Chorion peroxidase (pxt) in Aedes aegypti

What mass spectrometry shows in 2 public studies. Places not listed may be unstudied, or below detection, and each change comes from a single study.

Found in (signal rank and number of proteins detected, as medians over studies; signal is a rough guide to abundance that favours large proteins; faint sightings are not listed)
- embryo (Aedes aegypti with Wolbachia pipientis) [no. 630 of 1000 (1 study)]

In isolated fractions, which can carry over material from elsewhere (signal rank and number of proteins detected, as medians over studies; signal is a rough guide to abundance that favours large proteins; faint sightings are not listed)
- ovarian follicle, eggshell [no. 12 of 220 (1 study)]

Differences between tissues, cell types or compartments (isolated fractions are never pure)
- early embryo vs testis — Aedes aegypti — quantified only in embryo (n=3)